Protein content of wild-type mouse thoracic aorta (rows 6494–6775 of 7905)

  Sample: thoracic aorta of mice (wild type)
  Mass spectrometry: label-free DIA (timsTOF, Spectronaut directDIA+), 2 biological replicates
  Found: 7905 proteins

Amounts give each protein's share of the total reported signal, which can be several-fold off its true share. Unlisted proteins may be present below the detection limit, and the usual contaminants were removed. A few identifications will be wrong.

rank	gene	protein id	description	abundance (ppm)	seen in
6494	Setd1a	E9PYH6	Histone-lysine N-methyltransferase SETD1A	3	2/2
6495	Rnf181	Q9CY62	E3 ubiquitin-protein ligase RNF181	3	2/2
6496	Arid4b	A2CG63	AT-rich interactive domain-containing protein 4B	3	2/2
6497	Slc43a2	Q8CGA3	Large neutral amino acids transporter small subunit 4	3	2/2
6498	Nefl	P08551	Neurofilament light polypeptide	3	2/2
6499	Klhl36	Q8R124	Kelch-like protein 36	3	2/2
6500	Stx3	Q64704	Syntaxin-3	3	2/2
6501	Cpeb3	Q7TN99	Cytoplasmic polyadenylation element-binding protein 3	3	1/2
6502	Mrps24	Q9CQV5	Small ribosomal subunit protein uS3m	3	2/2
6503	Dapk1	Q80YE7	Death-associated protein kinase 1	3	2/2
6504	Actr8	Q8R2S9	Actin-related protein 8	3	2/2
6505	Ahsa2	Q8N9S3	Activator of 90 kDa heat shock protein ATPase homolog 2	3	2/2
6506	Tcea3	P23881	Transcription elongation factor A protein 3	3	1/2
6507	Nsd3	Q6P2L6	Histone-lysine N-methyltransferase NSD3	3	2/2
6508	Adamtsl1	E9PWW5	ADAMTS-like protein 1	3	1/2
6509	Nedd1	P33215	Protein NEDD1	3	2/2
6510	Sfxn2	Q925N2	Sideroflexin-2	3	2/2
6511	Heatr6	Q6P1G0	HEAT repeat-containing protein 6	3	2/2
6512	Igkv19-93	A0A0G2JFZ3	Immunoglobulin kappa chain variable 19-93	3	2/2
6513	Ston2	Q8BZ60	Stonin-2	3	2/2
6514	Cdh19	E9Q3A7	Cadherin 19, type 2	3	2/2
6515	Fap	P97321	Prolyl endopeptidase FAP	3	2/2
6516	Mnat1	P51949	CDK-activating kinase assembly factor MAT1	3	2/2
6517	Kmt2a	P55200	Histone-lysine N-methyltransferase 2A	3	2/2
6518	Tmem68	Q9D850	DGAT1/2-independent enzyme synthesizing storage lipids	3	2/2
6519	Epb41l5	Q8BGS1	Band 4.1-like protein 5	3	2/2
6520	Lrrc25	Q8K1T1	Leucine-rich repeat-containing protein 25	3	1/2
6521	Tfeb	Q9R210	Transcription factor EB	3	2/2
6522	Zfp36l2	P23949	mRNA decay activator protein ZFP36L2	3	1/2
6523	Ccnh	Q61458	Cyclin-H	3	2/2
6524	Adgra2	Q91ZV8	Adhesion G protein-coupled receptor A2	3	2/2
6525	Ift25	Q9D6H2	Intraflagellar transport protein 25 homolog	2.9	2/2
6526	Aph1a	Q8BVF7	Gamma-secretase subunit APH-1A	2.9	1/2
6527	Usp34	Q6ZQ93	Ubiquitin carboxyl-terminal hydrolase 34	2.9	2/2
6528	Casp7	P97864	Caspase-7	2.9	2/2
6529	Dlg4	Q62108	Disks large homolog 4	2.9	2/2
6530	Ints6	Q6PCM2	Integrator complex subunit 6	2.9	2/2
6531	Kif16b	B1AVY7	Kinesin-like protein KIF16B	2.9	1/2
6532	Abraxas1	Q8BPZ8	BRCA1-A complex subunit Abraxas 1	2.9	1/2
6533	Rcsd1	Q3UZA1	CapZ-interacting protein	2.9	2/2
6534	Wdr74	Q8VCG3	WD repeat-containing protein 74	2.9	2/2
6535	Agap1	Q8BXK8	Arf-GAP with GTPase, ANK repeat and PH domain-containing protein 1	2.9	2/2
6536	Ranbp6	Q8BIV3	Ran-binding protein 6	2.9	2/2
6537	Ica1	P97411	Islet cell autoantigen 1	2.9	2/2
6538	Ppp1r14c	Q8R4S0	Protein phosphatase 1 regulatory subunit 14C	2.9	2/2
6539	Tmem260	Q8BMD6	Protein O-mannosyl-transferase TMEM260	2.9	2/2
6540	Phf10	Q9D8M7	PHD finger protein 10	2.9	2/2
6541	Pnpla6	Q3TRM4	Patatin-like phospholipase domain-containing protein 6	2.9	2/2
6542	Hmgn2	P09602	Non-histone chromosomal protein HMG-17	2.9	1/2
6543	Bin3	Q9JI08	Bridging integrator 3	2.9	2/2
6544	Ptar1	A0A494B9V8	Protein prenyltransferase alpha subunit repeat containing 1	2.9	2/2
6545	Zfp512b	B7ZCR6	Zinc finger protein 512B	2.9	1/2
6546	Fgd4	Q91ZT5	FYVE, RhoGEF and PH domain-containing protein 4	2.9	2/2
6547	Ceacam1	P31809	Cell adhesion molecule CEACAM1	2.9	2/2
6548	Ccnt1	Q9QWV9	Cyclin-T1	2.9	2/2
6549	Mast4	Q811L6	Microtubule-associated serine/threonine-protein kinase 4	2.9	2/2
6550	Cd300lg	Q1ERP8	CMRF35-like molecule 9	2.9	1/2
6551	Mrps2	Q924T2	Small ribosomal subunit protein uS2m	2.9	2/2
6552	Mrps28	Q9CY16	Small ribosomal subunit protein bS1m	2.9	1/2
6553	Lzts2	Q91YU6	Leucine zipper putative tumor suppressor 2	2.9	1/2
6554	Wdfy4	E9Q2M9	WD repeat- and FYVE domain-containing protein 4	2.9	2/2
6555	Mfsd1	Q9DC37	Lysosomal dipeptide transporter MFSD1	2.9	1/2
6556	Dynlt1	P51807	Dynein light chain Tctex-type 1	2.9	2/2
6557	Def8	Q99J78	Differentially expressed in FDCP 8	2.9	2/2
6558	Igsf10	Q3V1M1	Immunoglobulin superfamily member 10	2.9	1/2
6559	Ankib1	Q6ZPS6	Ankyrin repeat and IBR domain-containing protein 1	2.9	2/2
6560	Zcrb1	Q9CZ96	Zinc finger CCHC-type and RNA-binding motif-containing protein 1	2.9	1/2
6561	Lgi3	Q8K406	Leucine-rich repeat LGI family member 3	2.9	1/2
6562	Dennd3	A2RT67	DENN domain-containing protein 3	2.9	2/2
6563	Atxn1	P54254	Ataxin-1	2.9	2/2
6564	Wdr75	Q3U821	WD repeat-containing protein 75	2.9	2/2
6565	Snap91	Q61548	Clathrin coat assembly protein AP180	2.8	2/2
6566	Tox4	Q8BU11	TOX high mobility group box family member 4	2.8	2/2
6567	Pde2a	Q922S4	cGMP-dependent 3',5'-cyclic phosphodiesterase	2.8	2/2
6568	Yeats4	Q9CR11	YEATS domain-containing protein 4	2.8	2/2
6569	Ablim3	Q69ZX8	Actin-binding LIM protein 3	2.8	1/2
6570	Fcgr3	A0A0B4J1M6	Fc receptor, IgG, low affinity III	2.8	2/2
6571	Pwp2	Q8BU03	Periodic tryptophan protein 2 homolog	2.8	2/2
6572	Mdga1	Q0PMG2	MAM domain-containing glycosylphosphatidylinositol anchor protein 1	2.8	1/2
6573	Ighmbp2	A0A0B4J1E3	DNA-binding protein SMUBP-2	2.8	2/2
6574	Tusc1	Q673H1	Tumor suppressor candidate gene 1 protein homolog	2.8	2/2
6575	Tcp11l1	Q8BTG3	T-complex protein 11-like protein 1	2.8	2/2
6576	Ing4	Q8C0D7	Inhibitor of growth protein 4	2.8	2/2
6577	Ric1	Q69ZJ7	Guanine nucleotide exchange factor subunit RIC1	2.8	2/2
6578	Obp1b	A2AEP0	Odorant-binding protein 1b	2.8	1/2
6579	Iglc2/Iglc3	P01844	Ig lambda-2 chain C region	2.8	2/2
6580	Sync	Q9EPM5	Syncoilin	2.8	2/2
6581	Efr3b	Q6ZQ18	Protein EFR3 homolog B	2.8	2/2
6582	Tsen54	Q8C2A2	tRNA-splicing endonuclease subunit Sen54	2.8	2/2
6583	Kif5c	P28738	Kinesin heavy chain isoform 5C	2.8	2/2
6584	Atp6v0d1	P51863	V-type proton ATPase subunit d 1	2.8	2/2
6585	Col28a1	Q2UY11	Collagen alpha-1(XXVIII) chain	2.8	1/2
6586	Rnaset2a/Rnaset2b	C0HKG5	Ribonuclease T2-A	2.8	2/2
6587	Q80X32	Q80X32	UPF0461 protein C5orf24 homolog	2.8	1/2
6588	Mrpl43	Q99N89	Large ribosomal subunit protein mL43	2.8	1/2
6589	Mindy2	Q6PDI6	Ubiquitin carboxyl-terminal hydrolase MINDY-2	2.8	2/2
6590	Il33	Q8BVZ5	Interleukin-33	2.8	2/2
6591	Zbtb47	A0A1L1STM6	Zinc finger and BTB domain containing 47	2.8	2/2
6592	Itgb1bp1	O35671	Integrin beta-1-binding protein 1	2.8	2/2
6593	Pacc1	Q9D771	Proton-activated chloride channel	2.8	2/2
6594	Zfhx3	E9QMD3	Zinc finger homeobox protein 3	2.8	2/2
6595	Fbxl4	Q8BH70	F-box/LRR-repeat protein 4	2.8	2/2
6596	Smg5	Q6ZPY2	Nonsense-mediated mRNA decay factor SMG5	2.8	2/2
6597	Mboat2	Q8R3I2	Membrane-bound glycerophospholipid O-acyltransferase 2	2.8	2/2
6598	Dennd4a	E9Q8V6	DENN domain containing 4A	2.8	2/2
6599	Ucp3	P56501	Putative mitochondrial transporter UCP3	2.8	1/2
6600	Irgq	Q8VIM9	Immunity-related GTPase family Q protein	2.8	2/2
6601	Th	P24529	Tyrosine 3-monooxygenase	2.8	2/2
6602	Adamts15	P59384	A disintegrin and metalloproteinase with thrombospondin motifs 15	2.8	2/2
6603	Cntn1	P12960	Contactin-1	2.8	2/2
6604	Timm13	P62075	Mitochondrial import inner membrane translocase subunit Tim13	2.8	2/2
6605	Ddx19b	Q8R3C7	RNA helicase	2.7	2/2
6606	Sult2a8	Q8BGL3	Sulfotransferase 2A8	2.7	1/2
6607	Ca4	Q64444	Carbonic anhydrase 4	2.7	1/2
6608	Foxc2	Q61850	Forkhead box protein C2	2.7	1/2
6609	Nsa2	Q9CR47	Ribosome biogenesis protein NSA2 homolog	2.7	2/2
6610	Gcsh	Q91WK5	Glycine cleavage system H protein, mitochondrial	2.7	2/2
6611	Mrpl55	Q9CZ83	Large ribosomal subunit protein mL55	2.7	2/2
6612	Gmeb2	P58929	Glucocorticoid modulatory element-binding protein 2	2.7	2/2
6613	Mef2d	Q63943	Myocyte-specific enhancer factor 2D	2.7	2/2
6614	Pramel41	A0A0J9YUM1	PRAME like 41	2.7	1/2
6615	Cdk13	Q69ZA1	Cyclin-dependent kinase 13	2.7	2/2
6616	Pfdn4	E9Q6U4	Prefoldin subunit 4	2.7	2/2
6617	Lhfpl2	Q8BGA2	LHFPL tetraspan subfamily member 2 protein	2.7	1/2
6618	Unc13b	Q9Z1N9	Protein unc-13 homolog B	2.7	2/2
6619	Ankrd29	A0A3Q4EGJ3	Ankyrin repeat domain 29	2.7	2/2
6620	Nhlrc3	Q8CCH2	NHL repeat-containing protein 3	2.7	2/2
6621	Kdelr2	Q9CQM2	ER lumen protein-retaining receptor 2	2.7	1/2
6622	Stx6	Q9JKK1	Syntaxin-6	2.7	2/2
6623	Zfp62	Q8C827	Zinc finger protein 62	2.7	2/2
6624	Map2	P20357	Microtubule-associated protein 2	2.7	2/2
6625	Senp7	Q8BUH8	Sentrin-specific protease 7	2.7	2/2
6626	Mrpl32	Q9DCI9	Large ribosomal subunit protein bL32m	2.7	2/2
6627	Epha4	Q03137	Ephrin type-A receptor 4	2.7	2/2
6628	Xrcc1	Q60596	DNA repair protein XRCC1	2.7	1/2
6629	Bbs4	Q8C1Z7	BBSome complex member BBS4	2.7	2/2
6630	Camkk1	Q8VBY2	Calcium/calmodulin-dependent protein kinase kinase 1	2.7	2/2
6631	Crtc3	Q91X84	CREB-regulated transcription coactivator 3	2.7	1/2
6632	Tssc4	Q9JHE7	U5 small nuclear ribonucleoprotein TSSC4	2.7	2/2
6633	Setdb1	O88974	Histone-lysine N-methyltransferase SETDB1	2.7	2/2
6634	Tbc1d24	Q3UUG6	TBC1 domain family member 24	2.7	2/2
6635	Trdn	E9Q9K5	Triadin	2.7	1/2
6636	Akap6	E9Q9K8	A-kinase anchor protein 6	2.7	1/2
6637	Mrpl17	Q9D8P4	Large ribosomal subunit protein bL17m	2.7	1/2
6638	Wbp4	Q61048	WW domain-binding protein 4	2.7	2/2
6639	Gata4	Q08369	Transcription factor GATA-4	2.7	1/2
6640	Slc6a6	O35316	Sodium- and chloride-dependent taurine transporter	2.7	1/2
6641	Aox3	G3X982	Aldehyde oxidase 3	2.7	1/2
6642	Polr3b	P59470	DNA-directed RNA polymerase III subunit RPC2	2.7	2/2
6643	Gfod2	Q9CYH5	Glucose-fructose oxidoreductase domain-containing protein 2	2.7	2/2
6644	Glb1l	Q8VC60	Beta-galactosidase-1-like protein	2.7	2/2
6645	Gle1	Q8R322	mRNA export factor GLE1	2.7	2/2
6646	Cxcl12	P40224	Stromal cell-derived factor 1	2.7	2/2
6647	Ubl4a	P21126	Ubiquitin-like protein 4A	2.7	1/2
6648	Slc25a29	Q8BL03	Mitochondrial basic amino acids transporter	2.7	2/2
6649	Zrsr2-ps1	Q64707	U2 small nuclear ribonucleoprotein auxiliary factor 35 kDa subunit-related protein 2-like	2.7	2/2
6650	Actr5	Q80US4	Actin-related protein 5	2.7	2/2
6651	Atrn	Q9WU60	Attractin	2.7	2/2
6652	Rabggtb	P53612	Geranylgeranyl transferase type-2 subunit beta	2.7	2/2
6653	Ell	O08856	RNA polymerase II elongation factor ELL	2.7	1/2
6654	Actr6	Q9D864	Actin-related protein 6	2.7	2/2
6655	Nktr	P30415	NK-tumor recognition protein	2.7	2/2
6656	Tgfb3	P17125	Transforming growth factor beta-3 proprotein	2.7	2/2
6657	Nip7	Q9CXK8	60S ribosome subunit biogenesis protein NIP7 homolog	2.7	2/2
6658	Trim21	Q3U7K7	E3 ubiquitin-protein ligase TRIM21	2.7	2/2
6659	Rnf13	O54965	E3 ubiquitin-protein ligase RNF13	2.7	2/2
6660	Tfb1m	Q8JZM0	Dimethyladenosine transferase 1, mitochondrial	2.6	2/2
6661	Mrpl30	Q9D7N6	Large ribosomal subunit protein uL30m	2.6	2/2
6662	Sesn1	P58006	Sestrin-1	2.6	1/2
6663	Wiz	O88286	Protein Wiz	2.6	1/2
6664	Aven	Q9D9K3	Cell death regulator Aven	2.6	2/2
6665	Rassf8	Q8CJ96	Ras association domain-containing protein 8	2.6	2/2
6666	Snx30	Q8CE50	Sorting nexin-30	2.6	2/2
6667	Gtf2a1	Q99PM3	Transcription initiation factor IIA subunit 1	2.6	2/2
6668	Pafah1b3	Q61205	Platelet-activating factor acetylhydrolase IB subunit alpha1	2.6	2/2
6669	Fut8	Q9WTS2	Alpha-(1,6)-fucosyltransferase	2.6	2/2
6670	Armt1	A6H630	Damage-control phosphatase ARMT1	2.6	2/2
6671	Sin3b	Q62141	Paired amphipathic helix protein Sin3b	2.6	2/2
6672	Rrp15	Q9CYX7	RRP15-like protein	2.6	2/2
6673	Scaf1	Q5U4C3	Splicing factor, arginine/serine-rich 19	2.6	2/2
6674	Ptges	Q9JM51	Prostaglandin E synthase	2.6	1/2
6675	Pstpip1	P97814	Proline-serine-threonine phosphatase-interacting protein 1	2.6	2/2
6676	Ddo	Q922Z0	D-aspartate oxidase	2.6	2/2
6677	Wwc2	Q6NXJ0	Protein WWC2	2.6	2/2
6678	Rce1	P57791	CAAX prenyl protease 2	2.6	2/2
6679	Slc30a6	Q8BJM5	Zinc transporter 6	2.6	2/2
6680	Tspan13	Q9D8C2	Tetraspanin-13	2.6	1/2
6681	Clec16a	Q80U30	Protein CLEC16A	2.6	2/2
6682	Gga2	Q6P5E6	ADP-ribosylation factor-binding protein GGA2	2.6	2/2
6683	Rfesd	Q8K2P6	Rieske domain-containing protein	2.6	2/2
6684	Mettl1	Q9Z120	tRNA (guanine-N(7)-)-methyltransferase	2.6	2/2
6685	Rbks	Q8R1Q9	Ribokinase	2.6	2/2
6686	Atpaf2	Q91YY4	ATP synthase mitochondrial F1 complex assembly factor 2	2.6	2/2
6687	Nudt7	Q99P30	Peroxisomal coenzyme A diphosphatase NUDT7	2.6	2/2
6688	Kbtbd11	Q8BNW9	Kelch repeat and BTB domain-containing protein 11	2.6	2/2
6689	Trarg1	Q8C838	Trafficking regulator of GLUT4 1	2.6	1/2
6690	Poc5	Q9DBS8	Centrosomal protein POC5	2.6	2/2
6691	Rgs10	Q9CQE5	Regulator of G-protein signaling 10	2.6	2/2
6692	Mfsd3	Q5U419	Major facilitator superfamily domain-containing protein 3	2.6	2/2
6693	Znf280c	Q6P3Y5	Zinc finger protein 280C	2.6	2/2
6694	Ccdc86	Q9JJ89	Coiled-coil domain-containing protein 86	2.6	1/2
6695	Lgalsl	Q8VED9	Galectin-related protein	2.6	2/2
6696	Ubtd1	Q91WB7	Ubiquitin domain-containing protein 1	2.6	1/2
6697	Slc25a15	Q9WVD5	Mitochondrial ornithine transporter 1	2.6	2/2
6698	Chst14	Q80V53	Carbohydrate sulfotransferase 14	2.6	2/2
6699	Pfdn6	Q03958	Prefoldin subunit 6	2.6	2/2
6700	Ust	Q8BUB6	Uronyl 2-sulfotransferase	2.6	2/2
6701	Tefm	Q5SSK3	Transcription elongation factor, mitochondrial	2.6	2/2
6702	Plekhh2	Q8C115	Pleckstrin homology domain-containing family H member 2	2.5	2/2
6703	Cdkn1b	P46414	Cyclin-dependent kinase inhibitor 1B	2.5	2/2
6704	Rab3ip	Q68EF0	Rab-3A-interacting protein	2.5	2/2
6705	Prxl2c	Q9D1A0	Peroxiredoxin-like 2C	2.5	2/2
6706	Cdc42ep3	Q9CQC5	Cdc42 effector protein 3	2.5	2/2
6707	Camsap2	Q8C1B1	Calmodulin-regulated spectrin-associated protein 2	2.5	2/2
6708	Sytl5	Q80T23	Synaptotagmin-like protein 5	2.5	2/2
6709	Cyp39a1	Q9JKJ9	24-hydroxycholesterol 7-alpha-hydroxylase	2.5	2/2
6710	Wdtc1	Q80ZK9	WD and tetratricopeptide repeats protein 1	2.5	1/2
6711	Cyb5r4	Q3TDX8	Cytochrome b5 reductase 4	2.5	2/2
6712	Coil	Q5SU73	Coilin	2.5	2/2
6713	Mlkl	Q9D2Y4	Mixed lineage kinase domain-like protein	2.5	2/2
6714	Dnajc21	E9Q8D0	DnaJ homolog subfamily C member 21	2.5	2/2
6715	Scd2/Scd1/Scd3	P13011	Stearoyl-CoA desaturase 2	2.5	1/2
6716	Cd180	Q62192	CD180 antigen	2.5	2/2
6717	Trim24	Q64127	Transcription intermediary factor 1-alpha	2.5	2/2
6718	Klf3	Q60980	Krueppel-like factor 3	2.5	2/2
6719	Tecrl	Q8BFZ1	Trans-2,3-enoyl-CoA reductase-like	2.5	2/2
6720	Dpy19l4	A2AJQ3	Probable C-mannosyltransferase DPY19L4	2.5	2/2
6721	Arhgap12	Q8C0D4	Rho GTPase-activating protein 12	2.5	2/2
6722	Cln5	Q3UMW8	Bis(monoacylglycero)phosphate synthase CLN5	2.5	2/2
6723	Spats2	Q8K1N4	Spermatogenesis-associated serine-rich protein 2	2.5	2/2
6724	Tasor	Q69ZR9	Protein TASOR	2.5	2/2
6725	Pmvk	Q9D1G2	Phosphomevalonate kinase	2.5	2/2
6726	Hps3	Q91VB4	BLOC-2 complex member HPS3	2.5	2/2
6727	Nmnat3	Q99JR6	Nicotinamide/nicotinic acid mononucleotide adenylyltransferase 3	2.5	1/2
6728	Trim36	E9Q3A0	RING-type E3 ubiquitin transferase	2.5	2/2
6729	Ppp1r3a	Q99MR9	Protein phosphatase 1 regulatory subunit 3A	2.5	1/2
6730	Bche	Q03311	Cholinesterase	2.5	2/2
6731	Mon1b	Q8BMQ8	Vacuolar fusion protein MON1 homolog B	2.5	1/2
6732	Imp3	Q921Y2	U3 small nucleolar ribonucleoprotein protein IMP3	2.5	2/2
6733	Fbxo21	Q8VDH1	F-box only protein 21	2.5	2/2
6734	Hat1	Q8BY71	Histone acetyltransferase type B catalytic subunit	2.5	2/2
6735	Banp	Q8VBU8	Protein BANP	2.5	2/2
6736	Elmo3	Q8BYZ7	Engulfment and cell motility protein 3	2.5	2/2
6737	Megf8	P60882	Multiple epidermal growth factor-like domains protein 8	2.5	2/2
6738	Pear1	Q8VIK5	Platelet endothelial aggregation receptor 1	2.5	1/2
6739	Plekhg2	Q6KAU7	Pleckstrin homology domain-containing family G member 2	2.5	2/2
6740	Brat1	Q8C3R1	Integrator complex assembly factor BRAT1	2.5	2/2
6741	Tia1	D3YY02	Cytotoxic granule-associated RNA binding protein 1	2.5	2/2
6742	Atf7ip	Q7TT18	Activating transcription factor 7-interacting protein 1	2.5	2/2
6743	Eif1b	Q9CXU9	Eukaryotic translation initiation factor 1b	2.5	1/2
6744	Fra10ac1	Q8BP78	Protein FRA10AC1 homolog	2.5	1/2
6745	Phc2	Q9QWH1	Polyhomeotic-like protein 2	2.5	2/2
6746	Dsc2	P55292	Desmocollin-2	2.5	1/2
6747	Commd6	Q3V4B5	COMM domain-containing protein 6	2.5	2/2
6748	Rab3b	Q9CZT8	Ras-related protein Rab-3B	2.5	2/2
6749	Fnbp4	Q6ZQ03	Formin-binding protein 4	2.5	2/2
6750	Ube2q1	Q7TSS2	Ubiquitin-conjugating enzyme E2 Q1	2.5	2/2
6751	Tmem59	Q9QY73	Transmembrane protein 59	2.5	2/2
6752	Dcaf6	Q9DC22	DDB1- and CUL4-associated factor 6	2.5	1/2
6753	Mrps17	Q9CQE3	Small ribosomal subunit protein uS17m	2.5	2/2
6754	Gnl2	Q99LH1	Nucleolar GTP-binding protein 2	2.5	2/2
6755	Ngf	P01139	Beta-nerve growth factor	2.5	2/2
6756	Zbtb7a	O88939	Zinc finger and BTB domain-containing protein 7A	2.5	2/2
6757	Ap3s2	Q8BSZ2	AP-3 complex subunit sigma-2	2.5	2/2
6758	Slc9a2	Q3ZAS0	Sodium/hydrogen exchanger 2	2.5	1/2
6759	Derpc	P0CG14	Decreased expression in renal and prostate cancer protein	2.5	1/2
6760	Pls1	Q3V0K9	Plastin-1	2.5	2/2
6761	C1galt1c1	Q9JMG2	C1GALT1-specific chaperone 1	2.5	2/2
6762	Cep112	Q5PR68	Centrosomal protein of 112 kDa	2.5	2/2
6763	Ogfod1	Q3U0K8	Prolyl 3-hydroxylase OGFOD1	2.5	2/2
6764	Ttc39c	Q8VE09	Tetratricopeptide repeat protein 39C	2.5	2/2
6765	Usp30	Q3UN04	Ubiquitin carboxyl-terminal hydrolase 30	2.4	2/2
6766	Atp5mc2/Atp5mc3/Atp5mc1	P56383	ATP synthase F(0) complex subunit C2, mitochondrial	2.4	1/2
6767	Ints11	Q9CWS4	Integrator complex subunit 11	2.4	2/2
6768	Cep290	Q6A078	Centrosomal protein of 290 kDa	2.4	1/2
6769	Tspan5	P62080	Tetraspanin-5	2.4	2/2
6770	Mfsd8	Q8BH31	Major facilitator superfamily domain-containing protein 8	2.4	2/2
6771	Rrp1	P56183	Ribosomal RNA processing protein 1 homolog A	2.4	2/2
6772	Ncf2	O70145	Neutrophil cytosol factor 2	2.4	2/2
6773	Smc6	Q924W5	Structural maintenance of chromosomes protein 6	2.4	2/2
6774	Sdc2	P43407	Syndecan-2	2.4	1/2
6775	Unk	Q8BL48	RING finger protein unkempt homolog	2.4	2/2